## Homo sapiens HEPACAM – Hepatic and glial cell adhesion molecule

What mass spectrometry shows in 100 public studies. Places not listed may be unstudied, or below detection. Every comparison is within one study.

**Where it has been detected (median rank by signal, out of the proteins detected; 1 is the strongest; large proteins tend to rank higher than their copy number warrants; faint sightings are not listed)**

- brainstem: #200 of 4000 (1 study)
- olfactory bulb: #280 of 3000 (2 studies, 120 to 440)
- brain: #350 of 4500 (4 studies, 180 to 550)
- temporal cortex: #370 of 4800 (2 studies, 360 to 380)
- glioblastoma: #280 of 2300 (3 studies, 210 to 520)
- high-grade glioma: #410 of 3500 (2 studies, 320 to 490)
- cerebellum: #470 of 3700 (5 studies, 250 to 1100)
- entorhinal cortex: #540 of 4800 (1 study)
- cerebral cortex: #610 of 5500 (5 studies, 470 to 1200)
- thoracic aorta: #690 of 6800 (1 study)
- glioblastoma tumor: #500 of 3100 (1 study)
- hippocampus: #580 of 4100 (4 studies, 270 to 990)
- white matter: #410 of 2000 (6 studies, 190 to 910)
- dentate gyrus: #680 of 4900 (1 study)
- premotor cortex: #610 of 3700 (1 study)
- CA1 region of hippocampus: #740 of 5300 (1 study)
- temporal lobe: #640 of 3800 (1 study)
- substantia nigra: #600 of 3200 (4 studies, 270 to 660)
- perirhinal cortex: #750 of 4900 (1 study)
- occipital cortex: #690 of 3800 (1 study)
- medulla oblongata: #640 of 2900 (1 study)
- differentiated neural progenitor cells: #910 of 5900 (1 study)
- frontal cortex: #770 of 3500 (6 studies, 230 to 1400)
- cerebellar cortex: #520 of 1500 (1 study)
- motor cortex: #760 of 3000 (1 study)
- sensorimotor cortex: #860 of 3200 (1 study)
- middle temporal gyrus: #870 of 3200 (1 study)
- prefrontal cortex: #740 of 1600 (3 studies, 680 to 830)
- parietal cortex: #1100 of 3700 (1 study)
- cerebrospinal fluid: #650 of 1000 (4 studies, 140 to 1100)
- amygdala: #840 of 1700 (1 study)
- LGG275 astrocytoma cells: #1500 of 5300 (1 study)
- epiretinal membrane: #790 of 1200 (1 study)
- subcutaneous adipose tissue: #1500 of 3900 (3 studies, 1500 to 1800)
- hippocampal graft (Homo sapiens with Mus musculus): #2100 of 7600 (1 study)
- trigeminal ganglion: #1200 of 2300 (1 study)
- meninges: #1500 of 2400 (1 study)
- dorsolateral prefrontal cortex: #1700 of 2800 (1 study)
- HepG2 cells: #2800 of 7200 (7 studies, 2400 to 5100)
- visceral adipose tissue: #1600 of 2300 (1 study)
- Purkinje cells: #2200 of 3400 (1 study)
- cortical organoids: #2700 of 4900 (1 study)
- hepatocytes: #3000 of 5200 (2 studies, 2800 to 3200)
- VL-17A cells: #3400 of 6100 (1 study)
- craniopharyngioma: #3300 of 5300 (1 study)
- liver: #4000 of 7000 (3 studies, 3600 to 4800)
- breast: #4300 of 7300 (1 study)
- skin tumor: #4200 of 6500 (1 study)
- medulloblastoma: #4900 of 8200 (1 study)
- medulloblastoma tumor: #5000 of 8300 (1 study)
- lung: #6000 of 8800 (1 study)

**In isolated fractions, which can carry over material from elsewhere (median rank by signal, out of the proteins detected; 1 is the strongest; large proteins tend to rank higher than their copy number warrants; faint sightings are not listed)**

- spinal cord, synaptoneurosomes: #100 of 5500 (1 study)
- hippocampus, RIPA buffer extract: #110 of 4200 (1 study)
- brain, extracellular vesicles: #240 of 2400 (2 studies, 140 to 340)
- prefrontal cortex, extracellular vesicles: #140 of 820 (1 study)
- hippocampus, extracellular vesicles: #150 of 870 (1 study)
- caudate nucleus, extracellular vesicles: #150 of 840 (1 study)
- white matter, extracellular vesicles: #360 of 3500 (1 study)
- middle frontal gyrus, membranes: #290 of 1700 (1 study)
- brain white matter, myelin: #470 of 4600 (1 study)
- hippocampus, lysis buffer extract: #560 of 4300 (1 study)
- brain, extracellular matrix: #320 of 1200 (1 study)
- angular gyrus, sarkosyl-insoluble fraction: #910 of 7500 (1 study)
- retina, RIPA buffer extract: #850 of 4600 (1 study)
- cerebral cortex, synaptoneurosomes: #950 of 5400 (1 study)
- angular gyrus, Sarkosyl-soluble fraction: #880 of 4000 (1 study)
- retina, lysis buffer extract: #1300 of 4400 (1 study)
- cerebral cortex, microvessels: #1600 of 6100 (1 study)

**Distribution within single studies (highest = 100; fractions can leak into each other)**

- Jurkat cells 100
- adipocytes 100, white adipose tissue 87, stromal vascular fraction 27

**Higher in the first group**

- cortical organoids (IDMA medium) vs undifferentiated iPSCs, in 10-week cortical organoids differentiated from human induced pluripotent stem cells vs human induced pluripotent stem cells (UCLiOO017-A-1 line): quantified only in IDMA organoid (n=3)
- Ngn2-induced neurons (18 days) vs hiPSCs, in human hiPSC-derived Ngn2-induced neurons vs human hiPSCs: 24-fold (n=2)
- day 3 vs day 0 of neuronal induction, 2D culture, in human ReNcell neural stem cells differentiated into neurons: 3.3-fold (n=2)
- day 8 vs day 0 of neuronal induction, 2D culture, in human ReNcell neural stem cells differentiated into neurons: 14-fold (n=2)
- day 18 vs day 0 of neuronal induction, 2D culture, in human ReNcell neural stem cells differentiated into neurons: 20-fold (n=2)
- day 3 vs day 0 of neuronal induction, 3D culture, in human ReNcell neural stem cells differentiated into neurons: 8.7-fold (n=2); this study has 2 more such comparisons
- rosiglitazone vs DMSO (4 days), in in vitro differentiated human SGBS adipocytes: 2.4-fold (n=4)
- rosiglitazone vs DMSO (8 days), in in vitro differentiated human SGBS adipocytes: 3.3-fold (n=3)
- 10 µM TBBPS vs DMSO (8 days), in in vitro differentiated human SGBS adipocytes: 2.1-fold (n=4)
- 10 µM TCBPS vs DMSO (8 days), in in vitro differentiated human SGBS adipocytes: 2.1-fold (n=4)
- day 90 vs day 60, in intact dorsal forebrain-enriched telencephalic organoids grown from human H9 embryonic stem cells: 1.6-fold (n=3)
- semantic dementia vs non-demented controls, in laser-microdissected grey matter of temporal cortex from human post-mortem brain: 2.4-fold (n=22)

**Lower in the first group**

- triple-negative breast tumor vs matched adjacent non-tumor tissue, in surgically resected breast tissue from patients with triple-negative breast cancer: 14-fold (n=9)
- 10 µM TBBPA vs DMSO (8 days), in in vitro differentiated human SGBS adipocytes: 1.6-fold (n=4)
- 10 µM TCBPA vs DMSO (8 days), in in vitro differentiated human SGBS adipocytes: 2.3-fold (n=4)

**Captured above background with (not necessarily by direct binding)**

- endocytosed biotinylated capture vs control capture, hypoxia, in streptavidin pull-downs from patient-derived glioblastoma culture U3047MG: 10-fold (n=3)

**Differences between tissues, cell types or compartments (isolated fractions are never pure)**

- primary adipocytes vs stromal vascular fraction, in Homo sapiens: 3.1-fold higher (n=7)
- density fraction 4 (endo-lysosomal-enriched EVs) vs fraction 1 (plasma membrane-enriched EVs), in extracellular vesicles isolated by density gradient from postmortem brain tissue of individuals with Alzheimer's disease: 2.8-fold higher (n=8)
- density fraction 8 vs fraction 1, in extracellular vesicles isolated by density gradient from postmortem brain tissue of individuals with Alzheimer's disease: 1.9-fold higher (n=5)
- isolated cerebral vessels vs bulk cortical tissue, in cortical brain tissue of healthy adult humans: 11-fold lower (n=4)
- extracellular vesicles vs input CSF, in Homo sapiens cerebrospinal fluid: quantified only in input CSF (n=2, technical repeats)
- hepatic stellate cells vs hepatocytes, in Homo sapiens: quantified only in Hepatocytes (n=3)
- CD44-negative GLAST-negative oligodendrocyte-like cells vs CD44-positive GLAST-positive astrocyte-like cells, in sorted cells of the IDH1-mutant astrocytoma-derived line LGG275 after growth factor withdrawal: 3.6-fold lower (n=3)
- liver sinusoidal endothelial cells vs hepatocytes, in Homo sapiens: quantified only in Hepatocytes (n=3)
- whole adipose tissue vs stromal vascular fraction, in Homo sapiens: 3.2-fold higher (n=7)
- white matter vs cortex in control brain, in laser-microdissected formalin-fixed post-mortem human brain tissue: 2.1-fold higher (n=3)

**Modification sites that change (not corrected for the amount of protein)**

- S191 phosphorylation (Q14CZ8): cisplatin for 24 h vs untreated, V5-CT45 cells, in human OVCAR5 ovarian cancer cells: 2.1-fold lower (n=4)
- S350 phosphorylation (Q14CZ8): 2 µM rosiglitazone vs solvent control, in differentiated human SGBS adipocytes at day 12: 4.6-fold higher (n=4)
- S350 phosphorylation (Q14CZ8): differentiated adipocytes (solvent) vs preadipocytes, in differentiated human SGBS adipocytes at day 12 vs human SGBS preadipocytes: 2.7-fold higher (n=4)
- S364 and/or S368 phosphorylation (Q14CZ8): CHI3L1 overexpression vs empty vector, in patient-derived glioblastoma cell lines grown as neurospheres: 3.8-fold higher (n=5)